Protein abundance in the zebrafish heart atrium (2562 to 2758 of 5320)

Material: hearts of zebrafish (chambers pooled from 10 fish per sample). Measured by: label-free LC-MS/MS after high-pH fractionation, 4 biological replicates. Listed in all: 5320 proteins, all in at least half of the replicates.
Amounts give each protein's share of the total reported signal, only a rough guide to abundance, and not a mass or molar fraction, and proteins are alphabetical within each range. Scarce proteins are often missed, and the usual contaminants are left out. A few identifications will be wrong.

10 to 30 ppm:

| gene | name |
| --- | --- |
| abcb6a | ATP-binding cassette, sub-family B (MDR/TAP), member 6a |
| ABCC1 | ATP-binding cassette, sub-family C (CFTR/MRP), member 1 |
| abhd16a | abhydrolase domain containing 16A |
| agps | alkylglycerone phosphate synthase |
| ahsa1l | AHA1, activator of heat shock protein ATPase homolog 1, like |
| ap2s1 | adaptor-related protein complex 2, sigma 1 subunit |
| arf2b | ADP-ribosylation factor 1 like |
| arhgap35b | Rho GTPase activating protein 35b |
| atp6v1b2 | ATPase, H+ transporting, lysosomal V1 subunit B2 |
| calca | calcitonin/calcitonin-related polypeptide, alpha |
| cdc5l | CDC5 cell division cycle 5-like (S. pombe) |
| cdk17 | cyclin-dependent kinase 16 |
| cdk5rap3 | CDK5 regulatory subunit associated protein 3 |
| CHDH | choline dehydrogenase |
| cope | coatomer protein complex, subunit epsilon |
| crlf3 | cytokine receptor-like factor 3 |
| csnk2b | Casein kinase II subunit beta |
| cthl | cystathionase (cystathionine gamma-lyase), like |
| cul2 | cullin 2 |
| dis3 | DIS3 mitotic control homolog (S. cerevisiae) |
| dnajb11 | DnaJ (Hsp40) homolog, subfamily B, member 11 |
| dnajc7 | DnaJ (Hsp40) homolog, subfamily C, member 7 |
| drg1 | developmentally regulated GTP binding protein 1 |
| eif1axb | eukaryotic translation initiation factor 1A, X-linked, b |
| eif4g2b | eukaryotic translation initiation factor 4, gamma 2b |
| eif4g3b | eukaryotic translation initiation factor 4 gamma, 3b |
| ENSDARG00000090718 | Uncharacterized protein |
| fam114a1 | family with sequence similarity 114, member A1 |
| farp2 | FERM, RhoGEF and pleckstrin domain protein 2 |
| frem2b | Fras1 related extracellular matrix protein 2b |
| galk1 | galactokinase 1 |
| glsb | glutaminase b |
| gnmt | glycine N-methyltransferase |
| golga3 | golgi autoantigen, golgin subfamily a, 3 |
| higd2a | HIG1 hypoxia inducible domain family, member 2A |
| homer2 | homer homolog 2 (Drosophila) |
| hsdl1 | Inactive hydroxysteroid dehydrogenase-like protein 1 |
| hspa14 | Heat shock 70 kDa protein 14 |
| ifi35 | interferon-induced protein 35 |
| ISCU | iron-sulfur cluster assembly enzyme |
| lancl2 | LanC lantibiotic synthetase component C-like 2 (bacterial) |
| lcmt1 | leucine carboxyl methyltransferase 1 |
| letm2 | leucine zipper-EF-hand containing transmembrane protein 2 |
| LOC563316 | adaptor-related protein complex 3, beta 1 subunit |
| lrrc10 | leucine rich repeat containing 10 |
| mapre1a | microtubule-associated protein, RP/EB family, member 1a |
| mink1 | misshapen-like kinase 1 |
| mmab | methylmalonic aciduria (cobalamin deficiency) cblB type |
| mrpl15 | mitochondrial ribosomal protein L15 |
| mrpl17 | mitochondrial ribosomal protein L17 |
| mrps23 | mitochondrial ribosomal protein S23 |
| mrps31 | mitochondrial ribosomal protein S31 |
| mrrf | mitochondrial ribosome recycling factor |
| mtus1a | mitochondrial tumor suppressor 1a |
| mybpc2b | myosin binding protein C, fast type b |
| myoz1a | myozenin 1a |
| nfic | nuclear factor I/C |
| nt5c1aa | 5-nucleotidase, cytosolic IA |
| nudt21 | Cleavage and polyadenylation specificity factor subunit 5 |
| NUP153 | nucleoporin 153 |
| ogn | osteoglycin |
| opa3 | Optic atrophy 3 protein homolog |
| pdcd6 | programmed cell death 6 |
| pdia5 | protein disulfide isomerase family A, member 5 |
| pfdn4 | prefoldin subunit 4 |
| phkg1a | phosphorylase kinase, gamma 1a (muscle) |
| phyh | phytanoyl-CoA 2-hydroxylase |
| phykpl | 5-phosphohydroxy-L-lysine phospho-lyase |
| POLDIP3 | polymerase (DNA-directed), delta interacting protein 3 |
| ppil1 | peptidylprolyl isomerase (cyclophilin)-like 1 |
| proca | protein C (inactivator of coagulation factors Va and VIIIa), a |
| psma6a | proteasome (prosome, macropain) subunit, alpha type, 6a |
| ptbp1a | polypyrimidine tract binding protein 1a |
| ptk7a | protein tyrosine kinase 7a |
| ptpmt1 | protein tyrosine phosphatase, mitochondrial 1 |
| rab5ab | RAB5A, member RAS oncogene family, b |
| rabep2 | rabaptin, RAB GTPase binding effector protein 2 |
| rad21a | Double-strand-break repair protein rad21 homolog A |
| rilp | Rab interacting lysosomal protein |
| rpa1 | Replication protein A 70 kDa DNA-binding subunit |
| sco2 | SCO cytochrome oxidase deficient homolog 2 (yeast) |
| sec13 | SEC13 homolog (S. cerevisiae) |
| sec61b | Sec61 beta subunit |
| sephs1 | Selenide, water dikinase 1 |
| serpinb14 |  |
| serpinf2b | serine (or cysteine) peptidase inhibitor, clade F, member 2b |
| sh3bgrl3 | SH3 domain binding glutamic acid-rich protein like 3 |
| si:ch211-131k2.3 |  |
| si:dkey-178e17.3 | si:dkey-178e17.3 |
| si:dkey-19e4.5 | si:dkey-19e4.5 |
| si:dkey-4e7.3 | si:dkey-4e7.3 |
| sid4 | secreted immunoglobulin domain 4 |
| SPAG9 | Uncharacterized protein |
| srsf5b | serine/arginine-rich splicing factor 5b |
| stat6 | signal transducer and activator of transcription 6, interleukin-4 induced |
| sult1st6 | sulfotransferase family 1, cytosolic sulfotransferase 6 |
| tapbp.1 | TAP binding protein |
| tbcd | tubulin-specific chaperone d |
| TCERG1 | Uncharacterized protein |
| tfam | transcription factor A, mitochondrial |
| top1l | topoisomerase (DNA) I, like |
| tpd52l2a | tumor protein D52-like 2a |
| tpp1 | tripeptidyl peptidase I |
| uap1l1 | UDP-N-acteylglucosamine pyrophosphorylase 1, like 1 |
| wdr44 | WD repeat domain 44 |
| zgc:103599 |  |
| zgc:153372 |  |
| zgc:171717 |  |
| znf185 | zinc finger protein 185 (LIM domain) |

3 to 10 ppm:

| symbol | protein |
| --- | --- |
| abi1a | abl-interactor 1a |
| ache | Acetylcholinesterase |
| adar | adenosine deaminase, RNA-specific |
| agpat5 | 1-acylglycerol-3-phosphate O-acyltransferase 5 (lysophosphatidic acid acyltransferase, epsilon) |
| akt3b | RAC-gamma serine/threonine-protein kinase |
| amt | aminomethyltransferase |
| ankrd28b | ankyrin repeat domain 28b |
| arcn1a | archain 1a |
| bc2 | putative breast adenocarcinoma marker |
| bcs1l | Mitochondrial chaperone BCS1 |
| bnip3lb | BCL2/adenovirus E1B interacting protein 3-like b |
| CABZ01067244.1 | presenilin associated, rhomboid-like |
| capn3b | calpain 3b |
| cmtr1 | cap methyltransferase 1 |
| cntf | ciliary neurotrophic factor |
| cox19 | cytochrome c oxidase assembly homolog 19 (S. cerevisiae) |
| CU638714.1 | xin actin-binding repeat containing 2c |
| ddx39b | DEAD (Asp-Glu-Ala-Asp) box polypeptide 39B |
| dera | 2-deoxyribose-5-phosphate aldolase homolog (C. elegans) |
| dnajb6a | DnaJ (Hsp40) homolog, subfamily B, member 6a |
| EARS2 | Uncharacterized protein |
| emc10 | ER membrane protein complex subunit 10 |
| erc1b | ELKS/RAB6-interacting/CAST family member 1b |
| f5 | coagulation factor V |
| FP102016.1 | Uncharacterized protein |
| gna13a | guanine nucleotide binding protein (G protein), alpha 13a |
| golgb1 | golgi autoantigen, golgin subfamily b, macrogolgin (with transmembrane signal), 1 |
| gpr182 | G protein-coupled receptor 182 |
| gstm.2 |  |
| gstt2 |  |
| gusb | glucuronidase, beta |
| hprt1l | hypoxanthine phosphoribosyltransferase 1, like |
| hyal2b | hyaluronoglucosaminidase 2 |
| igf2bp3 | Insulin-like growth factor 2 mRNA-binding protein 3 |
| irf2bp2b | interferon regulatory factor 2 binding protein 2b |
| isca1 | Iron-sulfur cluster assembly 1 homolog, mitochondrial |
| lman2 | lectin, mannose-binding 2 |
| lsm3 | Uncharacterized protein |
| lxn | latexin |
| mcts1 | malignant T cell amplified sequence 1 |
| morc2 | MORC family CW-type zinc finger 2 |
| mrpl28 | mitochondrial ribosomal protein L28 |
| muc5.2 | mucin 5b |
| myo18aa | myosin XVIIIAa |
| nckap1 | Nck-associated protein 1 |
| ncoa5 | nuclear receptor coactivator 5 |
| nif3l1 | NIF3 NGG1 interacting factor 3-like 1 (S. cerevisiae) |
| nudt9 | nudix (nucleoside diphosphate linked moiety X)-type motif 9 |
| phf5a | PHD finger protein 5A |
| pnpo | pyridoxine 5-phosphate oxidase |
| psmf1 | proteasome (prosome, macropain) inhibitor subunit 1 |
| pum1 | pumilio homolog 1 (Drosophila) |
| rab3c | RAB3C, member RAS oncogene family |
| rab3gap1 | RAB3 GTPase activating protein subunit 1 |
| rab3gap2 | RAB3 GTPase activating protein subunit 2 (non-catalytic) |
| RALB | Uncharacterized protein |
| ralgps2 | Ral-A exchange factor RalGPS2 |
| rap2c | RAP2C, member of RAS oncogene family |
| rasip1 | Ras interacting protein 1 |
| sf3b2 | splicing factor 3b, subunit 2 |
| si:ch211-113j14.1 |  |
| si:ch211-197g15.10 |  |
| si:ch211-286b5.5 |  |
| si:ch211-288g17.3 |  |
| si:ch73-142c19.1 | F-box and WD repeat domain containing 12 |
| si:dkey-103e21.5 | si:dkey-103e21.5 |
| si:dkey-250d21.1 |  |
| si:dkey-276j7.1 | si:dkey-276j7.1 |
| smim12 | Small integral membrane protein 12 |
| smurf2 | E3 ubiquitin-protein ligase SMURF2 |
| srsf7a | serine/arginine-rich splicing factor 7a |
| stab1 | stabilin 1 |
| stk3 | Serine/threonine-protein kinase 3 |
| syt1a | synaptotagmin Ia |
| SYTL4 | synaptotagmin-like 4 |
| tiprl | TIP41, TOR signaling pathway regulator-like (S. cerevisiae) |
| tppp3 | tubulin polymerization-promoting protein family member 3 |
| trappc3 | trafficking protein particle complex 3 |
| tsc22d1 | TSC22 domain family, member 1 |
| tssc4 | tumor suppressing subtransferable candidate 4 |
| ube2kb | ubiquitin-conjugating enzyme E2Kb (UBC1 homolog, yeast) |
| ubxn6 | UBX domain protein 6 |
| uckl1b | uridine-cytidine kinase 1-like 1b |
| usp24 | ubiquitin specific peptidase 24 |
| vrk3 | vaccinia related kinase 3 |
| vsnl1a | visinin-like 1a |
| wdr61 | WD repeat domain 61 |
| zfr | zinc finger RNA binding protein |